## CG31126-RA, IP05996p, Drosophila melanogaster [C6TP91]

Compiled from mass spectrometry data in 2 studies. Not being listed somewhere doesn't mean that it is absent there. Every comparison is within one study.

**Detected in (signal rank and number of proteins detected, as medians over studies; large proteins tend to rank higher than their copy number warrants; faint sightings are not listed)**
• head [#2500 of 5300 (1 study)]

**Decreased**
• indirect flight muscles of adult Drosophila melanogaster | salm knockdown vs wild type | 1.6× (n=2)

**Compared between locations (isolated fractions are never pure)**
• Drosophila melanogaster | jump muscle vs flight muscle | 3× lower (n=2)